## Protein abundance in phosphate-starved wild-type Saccharomyces cerevisiae (W303) (1 to 275 of 3301)

Wild-type baker's yeast of the W303 background was grown in synthetic medium and then moved to medium lacking inorganic phosphate. Cells were broken in urea and digested to peptides, and phosphopeptides were captured on iron affinity cartridges. Proteins were quantified from the peptides that did not bind, which represent the general proteome.

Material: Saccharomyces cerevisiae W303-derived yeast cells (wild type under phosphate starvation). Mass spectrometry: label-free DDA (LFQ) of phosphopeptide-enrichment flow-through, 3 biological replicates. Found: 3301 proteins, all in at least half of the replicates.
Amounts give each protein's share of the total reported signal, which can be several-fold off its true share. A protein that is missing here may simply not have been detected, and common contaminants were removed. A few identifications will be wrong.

| Rank | Gene | Description | Amount (ppm) |
| --- | --- | --- | --- |
| 1 | TDH3 | Glyceraldehyde-3-phosphate dehydrogenase 3 | 41000 |
| 2 | ENO2 | Enolase 2 | 36000 |
| 3 | TDH1 | Glyceraldehyde-3-phosphate dehydrogenase 1 | 29000 |
| 4 | PDC1 | Pyruvate decarboxylase isozyme 1 | 28000 |
| 5 | AHP1 | Peroxiredoxin AHP1 | 23000 |
| 6 | FBA1 | Fructose-bisphosphate aldolase | 19000 |
| 7 | ENO1 | Enolase 1 | 17000 |
| 8 | GPM1 | Phosphoglycerate mutase 1 | 17000 |
| 9 | CDC19 | Pyruvate kinase 1 | 11000 |
| 10 | PGK1 | Phosphoglycerate kinase | 10000 |
| 11 | ADH1 | Alcohol dehydrogenase 1 | 9300 |
| 12 | TEF1 | Elongation factor 1-alpha | 8100 |
| 13 | PMA1 | Plasma membrane ATPase 1 | 7900 |
| 14 | HSP26 | Heat shock protein 26 | 7700 |
| 15 | PHO5 | Repressible acid phosphatase | 7200 |
| 16 | PGI1 | Glucose-6-phosphate isomerase | 7100 |
| 17 | RPS5 | Small ribosomal subunit protein uS7 | 6600 |
| 18 | TPI1 | Triosephosphate isomerase | 6600 |
| 19 | SSA1 | Heat shock protein SSA1 | 6300 |
| 20 | HSP12 | 12 kDa heat shock protein | 5800 |
| 21 | TSA1 | Peroxiredoxin TSA1 | 5800 |
| 22 | TDH2 | Glyceraldehyde-3-phosphate dehydrogenase 2 | 5800 |
| 23 | EFB1 | Elongation factor 1-beta | 5400 |
| 24 | CPR1 | Peptidyl-prolyl cis-trans isomerase | 5300 |
| 25 | ASC1 | Small ribosomal subunit protein RACK1 | 5000 |
| 26 | MET6 | 5-methyltetrahydropteroyltriglutamate--homocysteine methyltransferase | 4900 |
| 27 | HYP2 | Eukaryotic translation initiation factor 5A-1 | 4600 |
| 28 | EFT1 | Elongation factor 2 | 4400 |
| 29 | ACT1 | Actin | 4000 |
| 30 | PSA1 | Mannose-1-phosphate guanyltransferase | 3900 |
| 31 | YNL134C | Uncharacterized protein YNL134C | 3900 |
| 32 | BMH1 | Protein BMH1 | 3900 |
| 33 | HSC82 | ATP-dependent molecular chaperone HSC82 | 3700 |
| 34 | SSB1 | Ribosome-associated molecular chaperone SSB1 | 3500 |
| 35 | TIF1 | ATP-dependent RNA helicase eIF4A | 3300 |
| 36 | RPL5 | Large ribosomal subunit protein uL18 | 3300 |
| 37 | RPS2 | Small ribosomal subunit protein uS5 | 3200 |
| 38 | MSC1 | Meiotic sister chromatid recombination protein 1 | 3200 |
| 39 | POR1 | Non-selective voltage-gated ion channel 1 | 3000 |
| 40 | RPS22B/RPS22A | Small ribosomal subunit protein uS8B | 2900 |
| 41 | SOD1 | Superoxide dismutase [Cu-Zn] | 2900 |
| 42 | RPP1A | Large ribosomal subunit protein P1A | 2900 |
| 43 | YHB1 | Flavohemoprotein | 2900 |
| 44 | PDI1 | Protein disulfide-isomerase | 2800 |
| 45 | FAT1 | Very long-chain fatty acid transport protein | 2800 |
| 46 | ACB1 | Acyl-CoA-binding protein | 2800 |
| 47 | RPS7A | Small ribosomal subunit protein eS7A | 2700 |
| 48 | PHO11/PHO12 | Acid phosphatase PHO11 | 2700 |
| 49 | HEF3 | Elongation factor 3B | 2700 |
| 50 | RPL4A | Large ribosomal subunit protein uL4A | 2700 |
| 51 | HTB2/HTB1 | Histone H2B.2 | 2600 |
| 52 | LEU1 | 3-isopropylmalate dehydratase | 2600 |
| 53 | GLK1 | Glucokinase-1 | 2600 |
| 54 | GPP1 | Glycerol-1-phosphate phosphohydrolase 1 | 2600 |
| 55 | ILV5 | Ketol-acid reductoisomerase, mitochondrial | 2600 |
| 56 | ZEO1 | Protein ZEO1 | 2500 |
| 57 | RPL10 | Large ribosomal subunit protein uL16 | 2400 |
| 58 | GND1 | 6-phosphogluconate dehydrogenase, decarboxylating 1 | 2300 |
| 59 | RPL7A | Large ribosomal subunit protein uL30A | 2300 |
| 60 | SSA2 | Heat shock protein SSA2 | 2300 |
| 61 | HSP104 | Heat shock protein 104 | 2300 |
| 62 | YEF3 | Elongation factor 3A | 2300 |
| 63 | ALD6 | Magnesium-activated aldehyde dehydrogenase, cytosolic | 2300 |
| 64 | RPP0 | Large ribosomal subunit protein uL10 | 2300 |
| 65 | RNR4 | Ribonucleoside-diphosphate reductase small chain 2 | 2300 |
| 66 | RNR2 | Ribonucleoside-diphosphate reductase small chain 1 | 2200 |
| 67 | RPL31B | Large ribosomal subunit protein eL31B | 2200 |
| 68 | RPL14B/RPL14A | Large ribosomal subunit protein eL14B | 2100 |
| 69 | TAL1 | Transaldolase | 2100 |
| 70 | UBX4 | UBX domain-containing protein 4 | 2100 |
| 71 | PEP4 | Saccharopepsin | 2100 |
| 72 | RPS16B/RPS16A | Small ribosomal subunit protein uS9B | 2100 |
| 73 | COF1 | Cofilin | 2000 |
| 74 | RPS0B | Small ribosomal subunit protein uS2B | 2000 |
| 75 | GPD1 | Glycerol-3-phosphate dehydrogenase [NAD(+)] 1 | 2000 |
| 76 | TMA19 | Translationally-controlled tumor protein homolog | 2000 |
| 77 | TSL1 | Trehalose synthase complex regulatory subunit TSL1 | 2000 |
| 78 | TY1B-LR3 | Transposon Ty1-LR3 Gag-Pol polyprotein | 2000 |
| 79 | TEF4 | Elongation factor 1-gamma 2 | 2000 |
| 80 | HOM2 | Aspartate-semialdehyde dehydrogenase | 1900 |
| 81 | MSF1 | Phenylalanine--tRNA ligase, mitochondrial | 1900 |
| 82 | RPS24B/RPS24A | Small ribosomal subunit protein eS24B | 1900 |
| 83 | PST2 | Protoplast secreted protein 2 | 1900 |
| 84 | ATP1 | ATP synthase subunit alpha, mitochondrial | 1900 |
| 85 | HXK1 | Hexokinase-1 | 1900 |
| 86 | PNC1 | Nicotinamidase | 1800 |
| 87 | HXK2 | Hexokinase-2 | 1800 |
| 88 | PFK1 | ATP-dependent 6-phosphofructokinase subunit alpha | 1800 |
| 89 | BAT1 | Branched-chain-amino-acid aminotransferase, mitochondrial | 1800 |
| 90 | RPS19A/RPS19B | Small ribosomal subunit protein eS19A | 1800 |
| 91 | STM1 | Suppressor protein STM1 | 1800 |
| 92 | RPS15 | Small ribosomal subunit protein uS19 | 1800 |
| 93 | RPS21B | Small ribosomal subunit protein eS21B | 1700 |
| 94 | YOR1 | Oligomycin resistance ATP-dependent permease YOR1 | 1700 |
| 95 | TRX2 | Thioredoxin-2 | 1700 |
| 96 | RPS31/UBI4 | Ubiquitin-ribosomal protein eS31 fusion protein | 1700 |
| 97 | RPS9B | Small ribosomal subunit protein uS4B | 1600 |
| 98 | PET9 | ADP,ATP carrier protein 2 | 1600 |
| 99 | CDC48 | Cell division control protein 48 | 1600 |
| 100 | MCM3 | DNA replication licensing factor MCM3 | 1600 |
| 101 | HSP31 | Glutathione-independent glyoxalase HSP31 | 1600 |
| 102 | ATP2 | ATP synthase subunit beta, mitochondrial | 1600 |
| 103 | IPP1 | Inorganic pyrophosphatase | 1500 |
| 104 | SAH1 | Adenosylhomocysteinase | 1500 |
| 105 | RPS17B/RPS17A | Small ribosomal subunit protein eS17B | 1500 |
| 106 | RPS12 | Small ribosomal subunit protein eS12 | 1500 |
| 107 | TRX1 | Thioredoxin-1 | 1500 |
| 108 | UGP1 | UTP--glucose-1-phosphate uridylyltransferase | 1500 |
| 109 | PIL1 | Sphingolipid long chain base-responsive protein PIL1 | 1500 |
| 110 | HHF1 | Histone H4 | 1500 |
| 111 | SSE1 | Heat shock protein homolog SSE1 | 1400 |
| 112 | SSA4 | Heat shock protein SSA4 | 1400 |
| 113 | RPS1A | Small ribosomal subunit protein eS1A | 1400 |
| 114 | GSP2 | GTP-binding nuclear protein GSP2/CNR2 | 1400 |
| 115 | PAB1 | Polyadenylate-binding protein, cytoplasmic and nuclear | 1400 |
| 116 | RPS8B/RPS8A | Small ribosomal subunit protein eS8B | 1400 |
| 117 | KAR2 | Endoplasmic reticulum chaperone BiP | 1400 |
| 118 | SAM2 | S-adenosylmethionine synthase 2 | 1400 |
| 119 | RPS26A/RPS26B | Small ribosomal subunit protein eS26A | 1400 |
| 120 | RPS27B/RPS27A | Small ribosomal subunit protein eS27B | 1400 |
| 121 | RPL17B | Large ribosomal subunit protein uL22B | 1400 |
| 122 | VPS13 | Intermembrane lipid transfer protein VPS13 | 1400 |
| 123 | FAS2 | Fatty acid synthase subunit alpha | 1400 |
| 124 | CYS3 | Cystathionine gamma-lyase | 1400 |
| 125 | PGM2 | Phosphoglucomutase 2 | 1400 |
| 126 | RPP2B | Large ribosomal subunit protein P2B | 1300 |
| 127 | CYS4 | Cystathionine beta-synthase | 1300 |
| 128 | MIR1 | Mitochondrial phosphate carrier protein | 1300 |
| 129 | RPS4B/RPS4A | Small ribosomal subunit protein eS4B | 1300 |
| 130 | YGP1 | Protein YGP1 | 1300 |
| 131 | RPL35B/RPL35A | Large ribosomal subunit protein uL29B | 1300 |
| 132 | RBG1 | Ribosome-interacting GTPase 1 | 1300 |
| 133 | RPL19B/RPL19A | Large ribosomal subunit protein eL19 | 1300 |
| 134 | RPL3 | Large ribosomal subunit protein uL3 | 1300 |
| 135 | RPL34A/RPL34B | Large ribosomal subunit protein eL34A | 1300 |
| 136 | AFI1 | ARF3-interacting protein 1 | 1300 |
| 137 | YMR226C | NADP-dependent 3-hydroxy acid dehydrogenase | 1300 |
| 138 | GRX2 | Glutaredoxin-2 | 1300 |
| 139 | HTA2/HTA1 | Histone H2A.2 | 1300 |
| 140 | RPL25 | Large ribosomal subunit protein uL23 | 1300 |
| 141 | RPL6B | Large ribosomal subunit protein eL6B | 1300 |
| 142 | RPS13 | Small ribosomal subunit protein uS15 | 1300 |
| 143 | ADO1 | Adenosine kinase | 1300 |
| 144 | RPP2A | Large ribosomal subunit protein P2A | 1300 |
| 145 | RPS6B/RPS6A | Small ribosomal subunit protein eS6B | 1200 |
| 146 | ERG13 | Hydroxymethylglutaryl-CoA synthase | 1200 |
| 147 | RPS3 | Small ribosomal subunit protein uS3 | 1200 |
| 148 | RPL12B/RPL12A | Large ribosomal subunit protein uL11B | 1200 |
| 149 | PBI2 | Protease B inhibitor 2 | 1200 |
| 150 | NTF2 | Nuclear transport factor 2 | 1200 |
| 151 | ECM33 | Cell wall protein ECM33 | 1200 |
| 152 | UTP9 | U3 small nucleolar RNA-associated protein 9 | 1200 |
| 153 | ARA1 | D-arabinose dehydrogenase [NAD(P)+] heavy chain | 1200 |
| 154 | FAS1 | Fatty acid synthase subunit beta | 1200 |
| 155 | SSC1 | Import motor subunit, mitochondrial | 1200 |
| 156 | PFK2 | ATP-dependent 6-phosphofructokinase subunit beta | 1200 |
| 157 | ACO1 | Aconitate hydratase, mitochondrial | 1200 |
| 158 | RPL13A/RPL13B | Large ribosomal subunit protein eL13A | 1200 |
| 159 | ZUO1 | Zuotin | 1100 |
| 160 | NQM1 | Transaldolase NQM1 | 1100 |
| 161 | LSP1 | Sphingolipid long chain base-responsive protein LSP1 | 1100 |
| 162 | RIB4 | 6,7-dimethyl-8-ribityllumazine synthase | 1100 |
| 163 | RPS11B/RPS11A | Small ribosomal subunit protein uS17B | 1100 |
| 164 | THR4 | Threonine synthase | 1100 |
| 165 | HOM6 | Homoserine dehydrogenase | 1100 |
| 166 | RPL38 | Large ribosomal subunit protein eL38 | 1100 |
| 167 | TKL1 | Transketolase 1 | 1100 |
| 168 | GRE1 | Protein GRE1 | 1100 |
| 169 | RPL28 | Large ribosomal subunit protein uL15 | 1100 |
| 170 | WTM1 | Transcriptional modulator WTM1 | 1100 |
| 171 | RPL23B/RPL23A | Large ribosomal subunit protein uL14B | 1100 |
| 172 | TFS1 | Carboxypeptidase Y inhibitor | 1100 |
| 173 | RPL11B/RPL11A | Large ribosomal subunit protein uL5B | 1100 |
| 174 | RPL8A | Large ribosomal subunit protein eL8A | 1100 |
| 175 | SES1 | Serine--tRNA ligase, cytoplasmic | 1100 |
| 176 | GUS1 | Glutamate--tRNA ligase, cytoplasmic | 1100 |
| 177 | RPS14B | Small ribosomal subunit protein uS11B | 1100 |
| 178 | CTT1 | Catalase T | 1000 |
| 179 | RPL1B/RPL1A | Large ribosomal subunit protein uL1B | 1000 |
| 180 | ADK1 | Adenylate kinase | 1000 |
| 181 | URA3 | Orotidine 5'-phosphate decarboxylase | 1000 |
| 182 | YRO2 | Protein YRO2 | 1000 |
| 183 | IMD3 | Inosine-5'-monophosphate dehydrogenase 3 | 1000 |
| 184 | HSP60 | Heat shock protein 60, mitochondrial | 1000 |
| 185 | GRX1 | Glutaredoxin-1 | 1000 |
| 186 | RPL2B/RPL2A | Large ribosomal subunit protein uL2B | 1000 |
| 187 | RPS28A/RPS28B | Small ribosomal subunit protein eS28A | 1000 |
| 188 | RPS18B/RPS18A | Small ribosomal subunit protein uS13B | 1000 |
| 189 | YDL124W | NADPH-dependent alpha-keto amide reductase | 1000 |
| 190 | PHO84 | Inorganic phosphate transporter PHO84 | 1000 |
| 191 | RPL27A/RPL27B | Large ribosomal subunit protein eL27A | 1000 |
| 192 | RPS10A/RPS10B | Small ribosomal subunit protein eS10A | 1000 |
| 193 | PET10 | Protein PET10 | 990 |
| 194 | ALD3 | Aldehyde dehydrogenase [NAD(P)+] 2 | 990 |
| 195 | HYR1 | Glutathione peroxidase-like peroxiredoxin HYR1 | 990 |
| 196 | MDH1 | Malate dehydrogenase, mitochondrial | 990 |
| 197 | RPL30 | Large ribosomal subunit protein eL30 | 990 |
| 198 | FPR1 | FK506-binding protein 1 | 980 |
| 199 | RPS20 | Small ribosomal subunit protein uS10 | 980 |
| 200 | VMA1 | V-type proton ATPase catalytic subunit A | 980 |
| 201 | RPL36B | Large ribosomal subunit protein eL36B | 970 |
| 202 | ARG1 | Argininosuccinate synthase | 970 |
| 203 | RPL9A | Large ribosomal subunit protein uL6A | 960 |
| 204 | STI1 | Heat shock protein STI1 | 960 |
| 205 | ERG6 | Sterol 24-C-methyltransferase ERG6 | 950 |
| 206 | COX2 | Cytochrome c oxidase subunit 2 | 950 |
| 207 | RPL39 | Large ribosomal subunit protein eL39 | 950 |
| 208 | RPL32 | Large ribosomal subunit protein eL32 | 940 |
| 209 | RPL20B/RPL20A | Large ribosomal subunit protein eL20B | 940 |
| 210 | RPL15A | Large ribosomal subunit protein eL15A | 930 |
| 211 | RPL21A | Large ribosomal subunit protein eL21A | 930 |
| 212 | RPL26B | Large ribosomal subunit protein uL24B | 930 |
| 213 | PMI40 | Mannose-6-phosphate isomerase | 910 |
| 214 | MET7 | Folylpolyglutamate synthase | 910 |
| 215 | RPS1B | Small ribosomal subunit protein eS1B | 900 |
| 216 | GRE3 | NADPH-dependent aldose reductase GRE3 | 900 |
| 217 | CPR7 | Peptidyl-prolyl cis-trans isomerase CYP7 | 890 |
| 218 | GCY1 | Glycerol 2-dehydrogenase (NADP(+)) | 890 |
| 219 | ARF1 | ADP-ribosylation factor 1 | 890 |
| 220 | PAA1 | Polyamine N-acetyltransferase 1 | 880 |
| 221 | MCR1 | NADH-cytochrome b5 reductase 2 | 880 |
| 222 | PRC1 | Carboxypeptidase Y | 880 |
| 223 | ARG4 | Argininosuccinate lyase | 870 |
| 224 | GND2 | 6-phosphogluconate dehydrogenase, decarboxylating 2 | 870 |
| 225 | CAM1 | Elongation factor 1-gamma 1 | 870 |
| 226 | SBP1 | Single-stranded nucleic acid-binding protein | 860 |
| 227 | GPD2 | Glycerol-3-phosphate dehydrogenase [NAD(+)] 2, mitochondrial | 860 |
| 228 | MMF1 | Protein MMF1, mitochondrial | 860 |
| 229 | HSP10 | 10 kDa heat shock protein, mitochondrial | 860 |
| 230 | OLA1 | Obg-like ATPase 1 | 850 |
| 231 | PDA1 | Pyruvate dehydrogenase E1 component subunit alpha, mitochondrial | 850 |
| 232 | SSZ1 | Ribosome-associated complex subunit SSZ1 | 840 |
| 233 | ZWF1 | Glucose-6-phosphate 1-dehydrogenase | 840 |
| 234 | SSE2 | Heat shock protein homolog SSE2 | 840 |
| 235 | ERG20 | Farnesyl pyrophosphate synthase | 840 |
| 236 | QCR7 | Cytochrome b-c1 complex subunit 7, mitochondrial | 840 |
| 237 | SRV2 | Adenylyl cyclase-associated protein | 830 |
| 238 | MET17 | Homocysteine/cysteine synthase | 830 |
| 239 | RPL8B | Large ribosomal subunit protein eL8B | 830 |
| 240 | RPL33A | Large ribosomal subunit protein eL33A | 830 |
| 241 | CYC1 | Cytochrome c isoform 1 | 830 |
| 242 | RPL24A | Large ribosomal subunit protein eL24A | 820 |
| 243 | CIT1 | Citrate synthase, mitochondrial | 820 |
| 244 | RPL22A | Large ribosomal subunit protein eL22A | 810 |
| 245 | ARO4 | Phospho-2-dehydro-3-deoxyheptonate aldolase, tyrosine-inhibited | 800 |
| 246 | SMT3 | Ubiquitin-like protein SMT3 | 800 |
| 247 | KRS1 | Lysine--tRNA ligase, cytoplasmic | 790 |
| 248 | LYS9 | Saccharopine dehydrogenase [NADP(+), L-glutamate-forming] | 790 |
| 249 | VMA2 | V-type proton ATPase subunit B | 790 |
| 250 | PRB1 | Cerevisin | 790 |
| 251 | LEU4 | 2-isopropylmalate synthase | 780 |
| 252 | ACC1 | Acetyl-CoA carboxylase | 780 |
| 253 | SEC53 | Phosphomannomutase | 780 |
| 254 | ERG10 | Acetyl-CoA acetyltransferase | 770 |
| 255 | TPS1 | Alpha,alpha-trehalose-phosphate synthase [UDP-forming] 56 kDa subunit | 770 |
| 256 | TPM1 | Tropomyosin-1 | 770 |
| 257 | RPS23B/RPS23A | Small ribosomal subunit protein uS12B | 760 |
| 258 | CPR6 | Peptidyl-prolyl cis-trans isomerase CPR6 | 760 |
| 259 | OYE2 | NADPH dehydrogenase 2 | 760 |
| 260 | SHM2 | Serine hydroxymethyltransferase, cytosolic | 760 |
| 261 | COX12 | Cytochrome c oxidase subunit 12, mitochondrial | 760 |
| 262 | SNU13 | 13 kDa ribonucleoprotein-associated protein | 750 |
| 263 | VAS1 | Valine--tRNA ligase, mitochondrial | 750 |
| 264 | RPS30B/RPS30A | Small ribosomal subunit protein eS30B | 750 |
| 265 | COX13 | Cytochrome c oxidase subunit 13, mitochondrial | 750 |
| 266 | APE3 | Aminopeptidase Y | 740 |
| 267 | PFY1 | Profilin | 740 |
| 268 | VTC4 | Vacuolar transporter chaperone complex subunit 4 | 740 |
| 269 | YPR127W | Putative pyridoxal reductase | 740 |
| 270 | VMA4 | V-type proton ATPase subunit E | 730 |
| 271 | GPP2 | Glycerol-1-phosphate phosphohydrolase 2 | 730 |
| 272 | QCR2 | Cytochrome b-c1 complex subunit 2, mitochondrial | 730 |
| 273 | IDP1 | Isocitrate dehydrogenase [NADP], mitochondrial | 730 |
| 274 | HSP42 | Heat shock protein 42 | 720 |
| 275 | YDJ1 | Mitochondrial protein import protein MAS5 | 720 |

Glycolytic and fermentative enzymes such as glyceraldehyde-3-phosphate dehydrogenase, enolase and pyruvate decarboxylase lead the list, as expected for yeast growing on glucose. Secreted acid phosphatases (PHO5, PHO11/PHO12) rank among the most abundant proteins, a sign of the phosphate-starvation (PHO) response. Stress proteins such as HSP26, HSP12 and the peroxiredoxins AHP1 and TSA1 are also prominent.